# Rattus norvegicus Naa50 N-alpha-acetyltransferase 50

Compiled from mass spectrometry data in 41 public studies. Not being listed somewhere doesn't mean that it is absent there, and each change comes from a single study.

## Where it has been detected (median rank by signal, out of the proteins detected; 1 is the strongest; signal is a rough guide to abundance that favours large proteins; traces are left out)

• INS-1E cells | rank 1300 of 6300 (2 studies, 1000 to 1500)
• INS-1 cells | rank 1100 of 5000 (1 study)
• RCS cells | rank 1000 of 3400 (1 study)
• PC12 cells | rank 1200 of 3900 (1 study)
• astrocytes | rank 1200 of 3700 (1 study)
• cultured neuronal cells | rank 1600 of 6300 (1 study)
• thymus | rank 1400 of 3800 (1 study)
• cardiomyocytes | rank 1600 of 4000 (3 studies, 1600 to 1700)
• NR8383 cells | rank 2000 of 6000 (1 study)
• frontal cortex | rank 2000 of 5800 (2 studies, 1700 to 2200)
• testis | rank 1800 of 4400 (2 studies, 1500 to 2000)
• R28 cells | rank 1800 of 4200 (1 study)
• cortical neurons | rank 1900 of 4700 (1 study)
• heart left ventricle | rank 1800 of 3600 (2 studies, 1100 to 2600)
• cardiac fibroblasts | rank 1600 of 2800 (1 study)
• skeletal muscle | rank 1900 of 3400 (1 study)
• ovary | rank 1600 of 2400 (1 study)
• heart | rank 2600 of 5500 (2 studies, 2200 to 2900)
• kidney tubules | rank 2700 of 5900 (1 study)
• kidney | rank 3100 of 7300 (3 studies, 2700 to 3100)
• prostate | rank 2300 of 3900 (1 study)
• liver | rank 2200 of 3500 (5 studies, 2000 to 2700)
• neurointermediate lobe of pituitary | rank 3200 of 7000 (1 study)
• bone marrow mesenchymal stromal cells | rank 3400 of 7300 (1 study)
• glomerulus | rank 3200 of 6200 (1 study)
• submandibular gland | rank 2800 of 4700 (1 study)
• lung | rank 3600 of 7600 (2 studies, 3300 to 3900)
• hippocampus | rank 2900 of 4800 (3 studies, 2500 to 4600)
• cerebellum molecular layer | rank 3400 of 5100 (1 study)
• trigeminal ganglion | rank 3300 of 4800 (1 study)
• spinal cord | rank 4200 of 6700 (2 studies, 3500 to 4900)

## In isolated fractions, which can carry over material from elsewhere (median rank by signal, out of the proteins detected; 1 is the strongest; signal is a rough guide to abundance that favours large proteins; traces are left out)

• INS-1E cells, cytoplasm | rank 810 of 6800 (1 study)

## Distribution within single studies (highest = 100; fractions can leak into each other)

• testis 100, skeletal muscle 95, kidney 50, lung 42
• fractions of INS-1E cells: cytoplasm 100, whole 36, membranes 7, nucleus 3

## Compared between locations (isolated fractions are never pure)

• cytoplasm vs total lysate, in Rattus norvegicus INS-1E cells: 2-fold higher (n=3)
• membrane fraction vs total lysate, in Rattus norvegicus INS-1E cells: 6.4-fold lower (n=3)
• nucleus vs total lysate, in Rattus norvegicus INS-1E cells: 14-fold lower (n=3)
• leg muscle vs kidney, in Rattus norvegicus: 2-fold higher (n=4)
• testis vs kidney, in Rattus norvegicus: 2-fold higher (n=4)